Title: Proteins in the 40S sucrose-gradient fraction from human clear cell renal cell carcinoma cells [1-154 of 2476]

Lysates of human clear cell renal cell carcinoma cells carrying a control shRNA were separated on a sucrose gradient, and the fraction where free small (40S) ribosomal subunits sediment was analysed by mass spectrometry. These cells are the controls for a knockdown of NOP2, a nucleolar rRNA methyltransferase needed for large-subunit maturation. A gradient fraction collects whatever sediments at a similar rate, so it holds more than ribosomes.

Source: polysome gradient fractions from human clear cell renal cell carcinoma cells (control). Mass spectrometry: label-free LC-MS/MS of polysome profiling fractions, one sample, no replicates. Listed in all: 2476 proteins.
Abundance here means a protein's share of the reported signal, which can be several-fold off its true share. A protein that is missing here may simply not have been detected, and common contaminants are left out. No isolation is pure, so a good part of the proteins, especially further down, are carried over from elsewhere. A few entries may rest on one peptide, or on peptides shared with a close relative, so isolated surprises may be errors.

EIF3A (Eukaryotic translation initiation factor 3 subunit A) [Q14152]: 3.2%, usual location: cytoplasm; NCL (Nucleolin) [P19338]: 2.9%, usual location: nucleus and nucleolus; PRKDC (DNA-dependent protein kinase catalytic subunit) [P78527]: 1.9%, usual location: nucleus and nucleolus; DYNC1H1 (Cytoplasmic dynein 1 heavy chain 1) [Q14204]: 1.2%, usual location: cytoplasm and cytoskeleton; HSPA8 (Heat shock cognate 71 kDa protein) [P11142]: 1.2%, usual location: cytoplasm and melanosome; EEF1A1 (Elongation factor 1-alpha 1) [P68104]: 1.2%, usual location: cytoplasm and nucleus; RPS3A (Small ribosomal subunit protein eS1) [P61247]: 1.2%, usual location: cytoplasm and nucleus; RPS3 (Small ribosomal subunit protein uS3) [P23396]: 1.2%, usual location: cytoplasm and nucleus; EIF3C (Eukaryotic translation initiation factor 3 subunit C) [Q99613]: 1.1%, usual location: cytoplasm.
RPS4X (Small ribosomal subunit protein eS4, X isoform) [P62701]: 1%, usual location: cytoplasm and nucleus; PHB2 (Prohibitin-2) [Q99623]: 1%, usual location: mitochondrion and cytoplasm; TUBA1C (Tubulin alpha-1C chain) [Q9BQE3]: 1%, usual location: cytoplasm and cytoskeleton; EPRS1 (Bifunctional glutamate/proline--tRNA ligase) [P07814]: 0.98%, usual location: cytoplasm and cytosol; SLC25A5 (ADP/ATP translocase 2) [P05141]: 0.9%, usual location: mitochondrion and membrane; EIF3B (Eukaryotic translation initiation factor 3 subunit B) [P55884]: 0.82%, usual location: cytoplasm and stress granule; RPS2 (Small ribosomal subunit protein uS5) [P15880]: 0.77%, usual location: cytoplasm and nucleus; RPS9 (Small ribosomal subunit protein uS4) [P46781]: 0.77%, usual location: cytoplasm and nucleus; RPS11 (Small ribosomal subunit protein uS17) [P62280]: 0.75%, usual location: cytoplasm and nucleus.
TUBB4B (Tubulin beta-4B chain) [P68371]: 0.73%, usual location: cytoplasm and cytoskeleton; LARP4B (La-related protein 4B) [Q92615]: 0.73%, usual location: cytoplasm and cytosol; EIF3L (Eukaryotic translation initiation factor 3 subunit L) [Q9Y262]: 0.72%, usual location: cytoplasm; RPS18 (Small ribosomal subunit protein uS13) [P62269]: 0.71%, usual location: cytoplasm; ATP5F1A (ATP synthase F(1) complex subunit alpha, mitochondrial) [P25705]: 0.7%, usual location: mitochondrion and cell membrane; ATP5F1B (ATP synthase F(1) complex subunit beta, mitochondrial) [P06576]: 0.68%, usual location: mitochondrion; PHB1 (Prohibitin 1) [P35232]: 0.66%, usual location: mitochondrion and nucleus; EIF3I (Eukaryotic translation initiation factor 3 subunit I) [Q13347]: 0.64%, usual location: cytoplasm; LRPPRC (Leucine-rich PPR motif-containing protein, mitochondrial) [P42704]: 0.64%, usual location: mitochondrion and nucleus.
RPS19 (Small ribosomal subunit protein eS19) [P39019]: 0.63%, usual location: cytoplasm and nucleus; NPM1 (Nucleophosmin) [P06748]: 0.62%, usual location: nucleus and nucleolus; RACK1 (Small ribosomal subunit protein RACK1) [P63244]: 0.6%, usual location: cell membrane and cytoplasm; CLTC (Clathrin heavy chain 1) [Q00610]: 0.59%, usual location: cytoplasmic vesicle membrane and membrane; ACTB (Actin, cytoplasmic 1) [P60709]: 0.59%, usual location: cytoplasm and cytoskeleton; HSPA5 (Endoplasmic reticulum chaperone BiP) [P11021]: 0.56%, usual location: endoplasmic reticulum and melanosome; MYOF (Myoferlin) [Q9NZM1]: 0.55%, usual location: cell membrane and nucleus; EIF3E (Eukaryotic translation initiation factor 3 subunit E) [P60228]: 0.55%, usual location: cytoplasm and nucleus; DARS1 (Aspartate--tRNA ligase, cytoplasmic) [P14868]: 0.55%, usual location: cytoplasm and cytosol.
PLEC (Plectin) [Q15149]: 0.55%, usual location: cytoplasm and cytoskeleton; EIF3H (Eukaryotic translation initiation factor 3 subunit H) [O15372]: 0.54%, usual location: cytoplasm; KARS1 (Lysine--tRNA ligase) [Q15046]: 0.54%, usual location: cytoplasm and cytosol; RPS6 (Small ribosomal subunit protein eS6) [P62753]: 0.52%, usual location: cytoplasm and nucleus; GAPDH (Glyceraldehyde-3-phosphate dehydrogenase) [P04406]: 0.51%, usual location: cytoplasm and cytosol; QARS1 (Glutamine--tRNA ligase) [P47897]: 0.5%, usual location: cytoplasm and cytosol; RPS7 (Small ribosomal subunit protein eS7) [P62081]: 0.49%, usual location: cytoplasm and cytoskeleton; IARS1 (Isoleucine--tRNA ligase, cytoplasmic) [P41252]: 0.49%, usual location: cytoplasm and cytosol; EIF3G (Eukaryotic translation initiation factor 3 subunit G) [O75821]: 0.48%, usual location: cytoplasm and nucleus.
RARS1 (Arginine--tRNA ligase, cytoplasmic) [P54136]: 0.45%, usual location: cytoplasm and cytosol; RPS5 (Small ribosomal subunit protein uS7) [P46782]: 0.45%, usual location: cytoplasm and nucleus; EIF2S3 (Eukaryotic translation initiation factor 2 subunit 3) [P41091]: 0.45%, usual location: cytoplasm and cytosol; RPS8 (Small ribosomal subunit protein eS8) [P62241]: 0.44%, usual location: cytoplasm and membrane; EIF3D (Eukaryotic translation initiation factor 3 subunit D) [O15371]: 0.44%, usual location: cytoplasm; RPS13 (Small ribosomal subunit protein uS15) [P62277]: 0.41%, usual location: cytoplasm and nucleus; RPS16 (Small ribosomal subunit protein uS9) [P62249]: 0.41%, usual location: cytoplasm and nucleus; CAD (Multifunctional protein CAD) [P27708]: 0.39%, usual location: cytoplasm and nucleus; OGDH (2-oxoglutarate dehydrogenase complex component E1) [Q02218]: 0.38%, usual location: mitochondrion and nucleus.
RPS10 (Small ribosomal subunit protein eS10) [P46783]: 0.37%, usual location: cytoplasm and nucleus; SHROOM3 (Protein Shroom3) [Q8TF72]: 0.36%, usual location: cell junction and adherens junction; EIF3J (Eukaryotic translation initiation factor 3 subunit J) [O75822]: 0.36%, usual location: cytoplasm; PA2G4 (Proliferation-associated protein 2G4) [Q9UQ80]: 0.36%, usual location: cytoplasm and nucleus; FLNA (Filamin-A) [P21333]: 0.35%, usual location: cytoplasm and cell cortex; CCT8 (T-complex protein 1 subunit theta) [P50990]: 0.35%, usual location: cytoplasm and cytoskeleton; RPS14 (Small ribosomal subunit protein uS11) [P62263]: 0.34%, usual location: cytoplasm and nucleus; RPSA (Small ribosomal subunit protein uS2) [P08865]: 0.34%, usual location: cell membrane and cytoplasm; COPA (Coatomer subunit alpha) [P53621]: 0.33%, usual location: cytoplasm and Golgi.
DLST (Dihydrolipoyllysine-residue succinyltransferase component of 2-oxoglutarate dehydrogenase complex, mitochondrial) [P36957]: 0.33%, usual location: mitochondrion and nucleus; CCT4 (T-complex protein 1 subunit delta) [P50991]: 0.33%, usual location: cytoplasm and melanosome; HSP90AB1 (Heat shock protein HSP 90-beta) [P08238]: 0.32%, usual location: cytoplasm and melanosome; EIF3F (Eukaryotic translation initiation factor 3 subunit F) [O00303]: 0.32%, usual location: cytoplasm; EEF2 (Elongation factor 2) [P13639]: 0.32%, usual location: cytoplasm and nucleus; PSMA1 (Proteasome subunit alpha type-1) [P25786]: 0.31%, usual location: cytoplasm and nucleus; RPS23 (Small ribosomal subunit protein uS12) [P62266]: 0.31%, usual location: cytoplasm and cytosol; DLAT (Dihydrolipoyllysine-residue acetyltransferase component of pyruvate dehydrogenase complex, mitochondrial) [P10515]: 0.31%, usual location: mitochondrion; RPS12 (Small ribosomal subunit protein eS12) [P25398]: 0.31%, usual location: cytoplasm and nucleus.
GCN1 (Stalled ribosome sensor GCN1) [Q92616]: 0.31%, usual location: cytoplasm; RPS20 (Small ribosomal subunit protein uS10) [P60866]: 0.3%, usual location: cytoplasm; ENO1 (Alpha-enolase) [P06733]: 0.29%, usual location: cytoplasm and cell membrane; SND1 (Staphylococcal nuclease domain-containing protein 1) [Q7KZF4]: 0.29%, usual location: cytoplasm and nucleus; HNRNPK (Heterogeneous nuclear ribonucleoprotein K) [P61978]: 0.28%, usual location: cytoplasm and nucleus; MARS1 (Methionine--tRNA ligase, cytoplasmic) [P56192]: 0.28%, usual location: cytoplasm and cytosol; RPS27A (Ubiquitin-ribosomal protein eS31 fusion protein) [P62979]: 0.28%, usual location: cytoplasm and nucleus; CCT2 (T-complex protein 1 subunit beta) [P78371]: 0.28%, usual location: cytoplasm; TCP1 (T-complex protein 1 subunit alpha) [P17987]: 0.28%, usual location: cytoplasm and cytosol.
HNRNPM (Heterogeneous nuclear ribonucleoprotein M) [P52272]: 0.28%, usual location: nucleus and nucleolus; RPS26 (Small ribosomal subunit protein eS26) [P62854]: 0.27%, usual location: cytoplasm and cytosol; FBXO21 (F-box only protein 21) [O94952]: 0.26%; VCP (Transitional endoplasmic reticulum ATPase) [P55072]: 0.26%, usual location: cytoplasm and cytosol; RPS27 (Small ribosomal subunit protein eS27) [P42677]: 0.26%, usual location: cytoplasm and nucleus; HNRNPU (Heterogeneous nuclear ribonucleoprotein U) [Q00839]: 0.26%, usual location: nucleus and chromosome; RPS15A (Small ribosomal subunit protein uS8) [P62244]: 0.25%, usual location: cytoplasm and nucleus; EIF2S1 (Eukaryotic translation initiation factor 2 subunit 1) [P05198]: 0.25%, usual location: cytoplasm and stress granule; CCT5 (T-complex protein 1 subunit epsilon) [P48643]: 0.24%, usual location: cytoplasm and cytoskeleton.
PSMA6 (Proteasome subunit alpha type-6) [P60900]: 0.24%, usual location: cytoplasm and nucleus; AIMP1 (Aminoacyl tRNA synthase complex-interacting multifunctional protein 1) [Q12904]: 0.23%, usual location: nucleus and cytoplasm; DSP (Desmoplakin) [P15924]: 0.22%, usual location: cell junction and desmosome; CCT3 (T-complex protein 1 subunit gamma) [P49368]: 0.22%, usual location: cytoplasm; ANXA2 (Annexin A2) [P07355]: 0.22%, usual location: secreted and extracellular space; ERLIN2 (Erlin-2) [O94905]: 0.22%, usual location: endoplasmic reticulum; PSMD1 (26S proteasome non-ATPase regulatory subunit 1) [Q99460]: 0.22%; FTH1 (Ferritin heavy chain) [P02794]: 0.22%, usual location: cytoplasm and lysosome; PSMD3 (26S proteasome non-ATPase regulatory subunit 3) [O43242]: 0.21%.
CCT6A (T-complex protein 1 subunit zeta) [P40227]: 0.21%, usual location: cytoplasm; DLD (Dihydrolipoyl dehydrogenase, mitochondrial) [P09622]: 0.21%, usual location: mitochondrion and nucleus; MYH9 (Myosin-9) [P35579]: 0.21%, usual location: cytoplasm and cytoskeleton; RPN1 (Dolichyl-diphosphooligosaccharide--protein glycosyltransferase subunit 1) [P04843]: 0.21%, usual location: endoplasmic reticulum and melanosome; UQCRC2 (Cytochrome b-c1 complex subunit 2, mitochondrial) [P22695]: 0.21%, usual location: mitochondrion; CCT7 (T-complex protein 1 subunit eta) [Q99832]: 0.21%, usual location: cytoplasm; PSMA3 (Proteasome subunit alpha type-3) [P25788]: 0.21%, usual location: cytoplasm and nucleus; ATAD3A (ATPase family AAA domain-containing protein 3A) [Q9NVI7]: 0.21%, usual location: mitochondrion; RPS25 (Small ribosomal subunit protein eS25) [P62851]: 0.21%, usual location: cytoplasm.
RPS28 (Small ribosomal subunit protein eS28) [P62857]: 0.2%, usual location: cytoplasm and cytosol; UBR4 (E3 ubiquitin-protein ligase UBR4) [Q5T4S7]: 0.2%, usual location: cytoplasm and cytoskeleton; HSP90AA1 (Heat shock protein HSP 90-alpha) [P07900]: 0.2%, usual location: nucleus and cytoplasm; EIF2S2 (Eukaryotic translation initiation factor 2 subunit 2) [P20042]: 0.19%, usual location: cytoplasm and cytosol; PSMA7 (Proteasome subunit alpha type-7) [O14818]: 0.19%, usual location: cytoplasm and nucleus; MYO1B (Unconventional myosin-Ib) [O43795]: 0.19%; PSMD2 (26S proteasome non-ATPase regulatory subunit 2) [Q13200]: 0.19%; RPS17 (Small ribosomal subunit protein eS17) [P08708]: 0.18%, usual location: cytoplasm and nucleus; TSR1 (Pre-rRNA-processing protein TSR1 homolog) [Q2NL82]: 0.18%, usual location: nucleus and nucleolus.
PSMB1 (Proteasome subunit beta type-1) [P20618]: 0.18%, usual location: cytoplasm and nucleus; PRDX1 (Peroxiredoxin-1) [Q06830]: 0.18%, usual location: cytoplasm and melanosome; UQCRC1 (Cytochrome b-c1 complex subunit 1, mitochondrial) [P31930]: 0.18%, usual location: mitochondrion; HDLBP (Vigilin) [Q00341]: 0.18%, usual location: cytoplasm and nucleus; HNRNPL (Heterogeneous nuclear ribonucleoprotein L) [P14866]: 0.17%, usual location: nucleus and nucleoplasm; YWHAE (14-3-3 protein epsilon) [P62258]: 0.17%, usual location: nucleus and cytoplasm; IMMT (MICOS complex subunit MIC60) [Q16891]: 0.17%, usual location: mitochondrion; MRPL37 (Large ribosomal subunit protein mL37) [Q9BZE1]: 0.17%, usual location: mitochondrion; PSMC5 (26S proteasome regulatory subunit 8) [P62195]: 0.17%, usual location: cytoplasm and nucleus.
RPS21 (Small ribosomal subunit protein eS21) [P63220]: 0.17%, usual location: cytoplasm and cytosol; SLC25A3 (Solute carrier family 25 member 3) [Q00325]: 0.17%, usual location: mitochondrion; DDX5 (Probable ATP-dependent RNA helicase DDX5) [P17844]: 0.16%, usual location: nucleus and nucleolus; LDHA (L-lactate dehydrogenase A chain) [P00338]: 0.16%, usual location: cytoplasm; ATP5PB (ATP synthase peripheral stalk subunit b, mitochondrial) [P24539]: 0.16%, usual location: mitochondrion; PDHA1 (Pyruvate dehydrogenase E1 component subunit alpha, somatic form, mitochondrial) [P08559]: 0.15%, usual location: mitochondrion; FASN (Fatty acid synthase) [P49327]: 0.15%, usual location: cytoplasm and melanosome; EIF3M (Eukaryotic translation initiation factor 3 subunit M) [Q7L2H7]: 0.15%, usual location: cytoplasm; PSMC2 (26S proteasome regulatory subunit 7) [P35998]: 0.14%, usual location: cytoplasm.
LARS1 (Leucine--tRNA ligase, cytoplasmic) [Q9P2J5]: 0.14%, usual location: cytoplasm; LDHB (L-lactate dehydrogenase B chain) [P07195]: 0.14%, usual location: cytoplasm and mitochondrion; YBX1 (Y-box-binding protein 1) [P67809]: 0.14%, usual location: cytoplasm and nucleus; PSMB5 (Proteasome subunit beta type-5) [P28074]: 0.14%, usual location: cytoplasm and nucleus; PRPF8 (Pre-mRNA-processing-splicing factor 8) [Q6P2Q9]: 0.14%, usual location: nucleus; MRPL9 (Large ribosomal subunit protein bL9m) [Q9BYD2]: 0.14%, usual location: mitochondrion; EIF4A1 (Eukaryotic initiation factor 4A-I) [P60842]: 0.14%, usual location: cytoplasm and perinuclear region; SNRNP200 (U5 small nuclear ribonucleoprotein 200 kDa helicase) [O75643]: 0.14%, usual location: nucleus; ALDOA (Fructose-bisphosphate aldolase A) [P04075]: 0.14%, usual location: cytoplasm and myofibril.
PSMB7 (Proteasome subunit beta type-7) [Q99436]: 0.14%, usual location: cytoplasm and nucleus; MRPL11 (Large ribosomal subunit protein uL11m) [Q9Y3B7]: 0.14%, usual location: mitochondrion; COPB2 (Coatomer subunit beta') [P35606]: 0.14%, usual location: cytoplasm and cytosol; PSMC1 (26S proteasome regulatory subunit 4) [P62191]: 0.14%, usual location: cytoplasm and nucleus; RUVBL2 (RuvB-like 2) [Q9Y230]: 0.13%, usual location: nucleus and nucleoplasm; EEF1G (Elongation factor 1-gamma) [P26641]: 0.13%; MRPL19 (Large ribosomal subunit protein bL19m) [P49406]: 0.13%, usual location: mitochondrion; PSMB6 (Proteasome subunit beta type-6) [P28072]: 0.13%, usual location: cytoplasm and nucleus; ALDH18A1 (Delta-1-pyrroline-5-carboxylate synthase) [P54886]: 0.13%, usual location: mitochondrion.
IMPDH2 (Inosine-5'-monophosphate dehydrogenase 2) [P12268]: 0.13%, usual location: cytoplasm and nucleus.

Small-subunit ribosomal proteins rank high alongside many subunits of initiation factor eIF3 and eIF2S3, as expected for 43S pre-initiation complexes built on the 40S subunit. Several aminoacyl-tRNA synthetases (EPRS1, KARS1, DARS1, QARS1, IARS1, RARS1) also co-sediment, as do large non-ribosomal assemblies such as prohibitins and mitochondrial ATP synthase.